== Macaca fascicularis OCRL – phosphoinositide 5-phosphatase [A0A2K5V9D3] ==

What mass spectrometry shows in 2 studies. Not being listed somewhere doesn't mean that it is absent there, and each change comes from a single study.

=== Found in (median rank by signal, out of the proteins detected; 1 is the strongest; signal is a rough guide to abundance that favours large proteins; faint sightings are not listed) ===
• cerebral cortex [no. 3500 of 5300 (1 study)]
• spinal cord [no. 3600 of 5200 (1 study)]

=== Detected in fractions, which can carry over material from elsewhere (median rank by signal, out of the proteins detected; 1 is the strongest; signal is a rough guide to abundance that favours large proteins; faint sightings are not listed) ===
• cerebral cortex, synaptosomes [no. 2300 of 7900 (1 study)]